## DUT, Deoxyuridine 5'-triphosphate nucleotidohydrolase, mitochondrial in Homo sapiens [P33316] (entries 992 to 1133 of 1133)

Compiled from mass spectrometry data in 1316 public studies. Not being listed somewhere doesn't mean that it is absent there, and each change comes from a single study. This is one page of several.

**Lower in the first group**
- day 5 vs day 3 of doxycycline-induced NGN3 differentiation, in human NGN3-inducible iPSC-derived neurons (NGN3m line) differentiated in culture: 2.8x (n=3)
- day 4 of differentiation vs day 0 iPSCs, in human Ff-I01 iPSCs differentiated into hepatocyte-like cells in 2D culture: 1.5x (n=2)
- day 7 of differentiation vs day 0 iPSCs, in human Ff-I01 iPSCs differentiated into hepatocyte-like cells in 2D culture: 6.5x (n=3)
- day 9 of differentiation vs day 0 iPSCs, in human Ff-I01 iPSCs differentiated into hepatocyte-like cells in 2D culture: 6.8x (n=3)
- day 11 of differentiation vs day 0 iPSCs, in human Ff-I01 iPSCs differentiated into hepatocyte-like cells in 2D culture: 9.2x (n=3); this study has 3 more such comparisons
- basal-out suspension culture vs Matrigel culture, both in differentiation medium for 6 days, in human jejunal enteroids derived from adult stem cells: 3.2x (n=4)
- apical-out suspension culture vs Matrigel culture, both in differentiation medium for 6 days, in human jejunal enteroids derived from adult stem cells: 9.8x (n=4)
- chronic BRAF-inhibitor resistant vs parental, both DMSO-treated, in human K029A melanoma cells: 1.6x (n=3)
- PMA vs untreated, in SNORD127-inactivated cells, in human K562 cells with SNORD127 gene inactivated: 1.9x (n=3)
- PMA vs untreated, in SNORD98-inactivated cells, in human K562 cells with SNORD98 gene inactivated: 1.8x (n=4)
- PMA vs untreated, in SNORD91A-inactivated cells, in human K562 cells with SNORD91A gene inactivated: 2.1x (n=4)
- imatinib-resistant ImR vs parental K562, both drug-free, in human K562 chronic myeloid leukemia cells and their imatinib-resistant derivative ImR: 1.5x (n=4)
- differentiation day 1 (24 h) vs proliferating myoblasts (day -1), in immortalized human KM155C25 skeletal muscle satellite cells: 1.7x (n=3)
- differentiation day 2 (48 h) vs proliferating myoblasts (day -1), in immortalized human KM155C25 skeletal muscle satellite cells: 2.2x (n=3)
- differentiation day 3 (72 h) vs proliferating myoblasts (day -1), in immortalized human KM155C25 skeletal muscle satellite cells: 2.3x (n=3)
- differentiation day 4 (96 h) vs proliferating myoblasts (day -1), in immortalized human KM155C25 skeletal muscle satellite cells: 2.2x (n=3)
- 10 nM R1881 vs ethanol vehicle, in human LNCaP cells grown in charcoal-stripped serum medium: 4.8x (n=3)
- day 15 of differentiation vs day 0, wild type, in human LUHMES cells differentiated towards neurons in culture: 4.1x (n=3)
- fibrotic honeycomb airways vs non-fibrotic control airways, in airway cells laser-microdissected from human lung tissue sections: 2.5x (n=6)
- large cell neuroendocrine carcinoma vs adenocarcinoma, in early-stage non-small cell lung cancer tumours: 1.4x (n=10)
- TGF-β1 (10 days) vs untreated, in human MCF10A cells: 1.9x (n=2)
- FGF4 (24 h) vs control, in human MCF-7 breast cancer cells: 1.7x (n=3)
- STARD7 shRNA knockdown vs control shRNA, in human MCF7 breast cancer cells: 2.1x (n=3)
- human plasma-like medium vs conventional DMEM, both in 2D culture, in human MCF-7 breast cancer cells: 1.5x (n=4)
- human plasma-like medium vs conventional DMEM, both in 3D culture, in human MCF-7 breast cancer cells: 1.5x (n=4)
- cisplatin-resistant vs cisplatin-sensitive, in human MDA-MB-231 triple-negative breast cancer cells: 1.9x (n=3)
- palbociclib (7 days) vs DMSO, in serum-containing medium, in human MDA-MB-231 breast cancer cells: 8.3x (n=2)
- palbociclib (7 days) vs DMSO, serum-free medium for the last 24 h, in human MDA-MB-231 breast cancer cells: 4.5x (n=3)
- palbociclib (7 days) vs DMSO, in serum-free culture medium of human MDA-MB-231 breast cancer cells: 3.5x (n=3)
- doxycycline-induced EWSR1-FLI1 knockdown vs untreated, in human MHH-ES-1 Ewing sarcoma cells with doxycycline-inducible EWSR1-FLI1 shRNA: 2.8x (n=3)
- JPH203 vs untreated, in human MIA PaCa-2 pancreatic cancer cells: 1.4x (n=3)
- palbociclib (24 h) vs DMSO, in human MM.1S multiple myeloma cells: 1.8x (n=2)
- YKL-06-102 (24 h) vs DMSO, in human MM.1S multiple myeloma cells: 1.6x (n=2)
- PMA (96 h) vs untreated, in human MO3.13 oligodendroglial cell line: 1.9x (n=3)
- 100 nM crenolanib vs DMSO control, in human MOLM-14 acute myeloid leukemia cells: 1.5x (n=3)
- crenolanib plus HPI-1 combination vs DMSO control, in human MOLM-14 acute myeloid leukemia cells: 2x (n=3)
- differentiation time point 10 vs time point 1, in human iPSC-derived patterned motor neurons: 2.9x (n=2)
- differentiation medium vs proliferation medium, in immortalized human skeletal muscle cells (7304.1 line) in differentiation medium vs immortalized human skeletal muscle cells (7304.1 line) in proliferation medium: 2.1x (n=3)
- TGF-beta (24 h) vs unstimulated, in human NCI-H1975 lung carcinoma cells: 1.8x (n=3)
- compound T (48 h) vs DMSO, in human NCI-H660 cells: 1.7x (n=3)
- day 21 neural stem cells vs day 0 iPSCs, in 3D neural stem cell spheroids derived from human SBAD2 iPSCs by neural induction vs human SBAD2 induced pluripotent stem cells: 4x (n=5)
- doxycycline-induced CDS2 knockout vs DMSO vehicle, in human OMM2.5 uveal melanoma cells expressing Cas9 with a doxycycline-inducible CDS2 sgRNA: 1.4x (n=3)
- day 59 duct-like organoids vs day 13 pancreatic progenitors, in pancreatic cells differentiated in vitro from human embryonic stem cell line HUES8: 1.9x (n=3)
- 500 nM brequinar (7 days) vs DMSO, in human PaTu-8902 pancreatic cancer cells: 1.4x (n=3)
- PC3 prostate cancer cells vs benign RWPE-1 cells, both in MEM, in human PC3 prostate cancer cells vs human RWPE-1 benign prostate epithelial cells: 2x (n=3)
- compound T (48 h) vs DMSO, in human PC3 cells: 3.3x (n=3)
- β-boswellic acid (50 µM, 48 h) vs untreated, in human PC-3 prostate cancer cells: 1.6x (n=3)
- doxycycline-induced EWSR1-FLI1 knockdown vs untreated, in human POE Ewing sarcoma cells with doxycycline-inducible EWSR1-FLI1 shRNA: 1.7x (n=3)
- doxycycline-induced EWSR1-FLI1 knockdown vs untreated, in human RD-ES Ewing sarcoma cells with doxycycline-inducible EWSR1-FLI1 shRNA: 1.8x (n=3)
- day 3 vs day 0 of neuronal induction, 2D culture, in human ReNcell neural stem cells differentiated into neurons: 3.7x (n=2)
- day 8 vs day 0 of neuronal induction, 2D culture, in human ReNcell neural stem cells differentiated into neurons: 6.9x (n=2)
- day 18 vs day 0 of neuronal induction, 2D culture, in human ReNcell neural stem cells differentiated into neurons: 4.8x (n=2)
- day 3 vs day 0 of neuronal induction, 3D culture, in human ReNcell neural stem cells differentiated into neurons: 2.1x (n=2); this study has 2 more such comparisons
- doxycycline-induced EWSR1-FLI1 knockdown vs untreated, in human RH-1 Ewing sarcoma cells with doxycycline-inducible EWSR1-FLI1 shRNA: 1.6x (n=3)
- palbociclib 6 days vs 2 days, in human RPE1 cells arrested in G1 with palbociclib: 1.8x (n=3)
- FLCN knockout vs FLCN wild-type, in human RPTEC/TERT1 renal proximal tubular epithelial cells: 2.3x (n=3)
- retinoic acid (7 days) vs vehicle, in human SH-SY5Y neuroblastoma cells: 1.5x (n=3)
- FT671 vs DMSO, undifferentiated, in human SH-SY5Y neuroblastoma cells: 1.7x (n=3)
- retinoic acid in 10% FBS for 6 days vs undifferentiated, in human SH-SY5Y neuroblastoma cells: 1.6x (n=3)
- retinoic acid then retinoic acid plus TPA in 10% FBS for 6 days vs undifferentiated, in human SH-SY5Y neuroblastoma cells: 2.2x (n=3)
- differentiation for 10 days vs undifferentiated, wild type, in human SH-SY5Y neuroblastoma cells: 1.7x (n=3)
- 2 days after wounding vs 1 day after wounding, in full-thickness skin biopsies from leg wounds of healthy older adults: 1.4x (n=14)
- 7 days after wounding vs 1 day after wounding, in full-thickness skin biopsies from leg wounds of healthy older adults: 1.4x (n=14)
- 8 days vs 0 min of differentiation, in human pluripotent stem cells differentiating into cerebral organoids: 1.4x (n=4)
- FB23-2 (8 µM, 24 h) vs DMSO, in patient-derived SU-DIPGXIII diffuse midline glioma cells: 1.5x (n=3)
- MZ1-resistant vs parental, in human SUM159 breast cancer cells: 1.9x (n=4)
- hypoxia vs normoxia, both at pH 6.4, in human SW1222 colorectal cancer cells: 2.3x (n=3)
- acidic pH 6.4 vs pH 7.4, both in hypoxia, in human SW1222 colorectal cancer cells: 2.1x (n=3)
- SW620 vs SW480 cells, in human SW620 colorectal adenocarcinoma cells vs human SW480 colorectal adenocarcinoma cells: 1.4x (n=3)
- day 60 vs day 40, in intact dorsal forebrain-enriched telencephalic organoids grown from human H9 embryonic stem cells: 1.5x (n=3)
- day 90 vs day 60, in intact dorsal forebrain-enriched telencephalic organoids grown from human H9 embryonic stem cells: 1.4x (n=3)
- OPE mixture 1:20,000 vs vehicle, in human THP-1 macrophages: 1.7x (n=3)
- PMA-differentiated M0 macrophages vs undifferentiated THP-1 monocytes, in PMA-differentiated human THP-1 macrophages vs human THP-1 cells: 7.6x (n=3)
- chloroquine vs untreated, in small extracellular vesicles from human triple-negative breast cancer cells: 1.4x (n=3)
- CPSF6 knockdown vs non-silencing control, both at 39 °C, in human U-2 OS osteosarcoma cells: 1.8x (n=4)
- TNF plus Smac mimetic plus IDN-6556 (7 h) vs untreated, in culture supernatant of human U937 cells: 1.6x (n=4)
- DON plus prostratin vs untreated, in human U937 promonocytic cells: 1.3x (n=3)
- 1 mM glyoxal (48 h) vs untreated, in primary human umbilical vein endothelial cells (HUVEC): 1.9x (n=4)
- TA shRNA knockdown vs no knockdown, both with doxycycline for 9 days, in human WaGa Merkel cell carcinoma cells: 4.5x (n=3)
- TA shRNA knockdown vs wild type (10 days), in human WaGa Merkel cell carcinoma cells: 4.8x (n=3)
- aging vs control, in human WI-38 fibroblast cells: 5.8x

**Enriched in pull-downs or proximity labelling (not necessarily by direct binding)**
- FLAG-TurboID-UPF1 vs FLAG-TurboID alone, in wild-type cells, in streptavidin pull-downs of biotinylated proteins from human Flp-In T-REx 293 cells expressing FLAG-TurboID constructs: quantified only in UPF1 WT (n=3)
- RPN11-tag pull-down vs untagged wild-type control, both crosslinked, in streptavidin pull-downs from human HCT116 cells: 2.3x (n=2)
- RPN11-biotin pull-down vs untagged wild-type control, not crosslinked, in streptavidin pull-downs from human HCT116 cells: quantified only in RPN11 bait (n=2)
- FAME immunoprecipitation vs negative control immunoprecipitation, in immunoprecipitates from human HEK293 cells expressing mouse FAME: 31x (n=6)
- BmTyr with Cu labeling vs untransfected, in human HEK293T cells, nucleus proximity-labeling samples: quantified only in BmTyr Cu (n=3)
- HA-NS1 (F103/M106, G184) pull-down vs untransfected control, in anti-HA pull-downs from human HEK293T cells: 19x (n=4)
- DDR1 pY484 phosphopeptide pull-down vs blocked beads, in pull-downs from a mixed lysate of human Jurkat, MCF-7, MV4-11 and SK-N-BE2 cells: 2.4x (n=14, technical repeats)
- TurboID-Δ40p53α pull-down vs TurboID alone, in streptavidin pull-downs from human U2OS Flp-In T-REx cells expressing TurboID fusions, induced with tetracycline for 24 h: quantified only in Δ40p53α (n=3)
- 3xFLAG-NCOA7-AS pull-down vs control pull-down, in anti-FLAG pull-downs from human U87-MG glioblastoma cells stably expressing NCOA7-AS constructs: 21x (n=3)
- FRS2-APEX2 pull-down vs FRS2-mNeonGreen no-APEX control, in serum-free medium, in streptavidin pull-downs of biotin-phenol-labeled proteins from human UW228 medulloblastoma cells expressing FRS2 fusions: 2.6x (n=3)

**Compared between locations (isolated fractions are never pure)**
- embryonal carcinoma cells vs foreskin fibroblasts, in Homo sapiens: 2.7x higher (n=3)
- density fraction 4 (endo-lysosomal-enriched EVs) vs fraction 1 (plasma membrane-enriched EVs), in extracellular vesicles isolated by density gradient from postmortem brain tissue of individuals with Alzheimer's disease: 2.3x lower (n=8)
- CAF secretome vs colorectal cancer cell secretome, in Homo sapiens culture medium: 1.6x lower (n=9)
- membrane/organelle fraction vs cytosol, resting cells, in Homo sapiens CD4+ T cells: 11x higher (n=3)
- DCX-YFP high vs DCX-YFP negative cells, time point 1, in FACS-sorted cells from human cerebral organoids carrying a DCX-YFP reporter: 2.8x lower (n=3)
- cortical plate vs ventricular zone, in microdissected layers of human developing neocortex: 12x lower (n=4, technical repeats)
- nucleus vs cytoplasm in mock-infected cells, in Homo sapiens cultured cells: 8x lower (n=4)
- embryonic stem cells vs foreskin fibroblasts, in Homo sapiens: 2.9x higher (n=3)
- fibroblasts vs iPSCs, in Homo sapiens: 2.6x lower (n=3)
- foreskin fibroblasts vs H9 embryonic stem cells, in Homo sapiens: 2x lower (n=3)
- foreskin fibroblasts vs HS980 embryonic stem cells, in Homo sapiens: 1.7x lower (n=3)
- immortalized HCMEC/D3 cells vs primary HBMVEC, in Homo sapiens: 1.6x higher (n=3)
- HCT116 vs HCT15 cells, both with BSA vehicle, in Homo sapiens: 1.7x lower (n=6)
- nuclear fraction vs cytoplasmic fraction, in Homo sapiens HEK293F cells: 3.8x lower (n=4)
- microsomes vs cell lysate, in human HEK293T cells expressing cleavable epitope-tagged REEP5: 1.5x lower (n=3)
- microsomes vs cell lysate, in human HEK293T cells expressing cleavable epitope-tagged SEC61b: 1.7x lower (n=3)
- HepG2 cells vs PH5CH hepatocytes, in Homo sapiens: 7x lower (n=3)
- HT-29 cells vs iPSCs, in Homo sapiens: 4.2x lower (n=3)
- Huh-7 Lunet hepatoma cells vs HEK293 cells, in Homo sapiens: 3.5x lower (n=4)
- HUVECs vs iPSCs, in Homo sapiens: 3.5x lower (n=3)
- KURAMOCHI vs NIHOVCAR3 cells, in Homo sapiens: 2.5x lower (n=6)
- KURAMOCHI vs CAOV3 cells, in Homo sapiens: 1.5x lower (n=6)
- low-density vs normal-density neutrophils, both from G-CSF-treated donors, in Homo sapiens: 5.1x higher (n=6)
- low-density vs normal-density neutrophils, both after surgery, in Homo sapiens: 20x higher (n=4)
- MCF-7 vs HEK293 cells, in Homo sapiens: 2.7x lower (n=3)
- MoVes vs small EVs, in extracellular vesicles from human MDA-MB-231 breast cancer cells: 2.8x higher (n=3)
- nucleus vs whole cell input, in human neural stem cells: 1.9x lower (n=4)
- nucleus vs cytosol, in human neural stem cells: 2.3x lower (n=4)
- hSYN1::dTomato+ neurons vs SOX2::EGFP+ progenitors at day 40, in Homo sapiens: 3.7x lower (n=3)
- hSYN1::dTomato+ neurons vs SOX2::EGFP+ progenitors at day 60, in Homo sapiens: 2.3x lower (n=3)
- hSYN1::dTomato+ neurons vs SOX2::EGFP+ progenitors at day 90, in Homo sapiens: 2.5x lower (n=3)
- hSYN1::dTomato+ neurons vs SOX2::EGFP+ progenitors at day 120, in Homo sapiens: 2.1x lower (n=3)
- PC3 vs 22RV1 cells, both vehicle controls in full medium, in Homo sapiens: 4.4x lower (n=2)
- skull vs pelvis, in Homo sapiens: 1.6x lower (n=15)
- skull vs vertebra, in Homo sapiens: 1.5x lower (n=15)
- small extracellular vesicles vs cell lysate, in human SW480 colorectal cancer cells: 28x lower (n=3)
- large extracellular vesicles vs cell lysate, in human SW480 colorectal cancer cells: 17x lower (n=3)
- small membrane-bound remnants vs cell lysate, in human SW480 colorectal cancer cells: quantified only in SW480 lysate (n=3)
- small membrane-bound remnants vs cell lysate, in human SW620 colorectal cancer cells: 29x lower (n=3)

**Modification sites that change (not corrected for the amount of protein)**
- S101 phosphorylation (P33316): 10% serum (10 min) vs untreated, in human BT-474 cells: 7.6x lower (n=4)
- S243 phosphorylation (P33316): 8 days vs 0 min of differentiation, in human pluripotent stem cells differentiating into cerebral organoids: 1.6x lower (n=4)
- S248 phosphorylation (P33316): cisplatin for 24 h vs untreated, V5 control cells, in human OVCAR5 ovarian cancer cells: 2.7x lower (n=4)
- S248 phosphorylation (P33316): cisplatin for 24 h vs untreated, V5-CT45 cells, in human OVCAR5 ovarian cancer cells: 2.3x lower (n=4)
- S248 phosphorylation (P33316): USP7 inhibitor (4 h) vs untreated, in human retinal pigment epithelial cells: 1.3x lower (n=2)
- S248 phosphorylation (P33316): DYRK1B-SFB overexpression (doxycycline, 36 h) vs DYRK1B control line, in human RPE1 epithelial cells: 1.8x lower (n=2)
- S248 phosphorylation (P33316): LB-100 (4 µM, 12 h) vs untreated, in human SW-480 colorectal adenocarcinoma cells: 1.6x higher (n=4)
- S88 phosphorylation (P33316): copanlisib plus subasumstat (24 h) vs vehicle control (24 h), in human pancreatic ductal adenocarcinoma cells: 1.8x higher (n=3)
- S99 phosphorylation (P33316): MRTX1257 (24 h) vs DMSO, in human NCI-H358 lung cancer cells: 1.4x lower (n=4)
- S99 phosphorylation (P33316): 4 days vs 0 min of differentiation, in human pluripotent stem cells differentiating into cerebral organoids: 1.4x lower (n=4)
- S99 phosphorylation (P33316): 8 days vs 0 min of differentiation, in human pluripotent stem cells differentiating into cerebral organoids: 1.4x lower (n=4)
- S99 phosphorylation (P33316): 10 µM ALGERNON (72 h) vs untreated, in human U251 glioblastoma cells: 2x higher (n=4)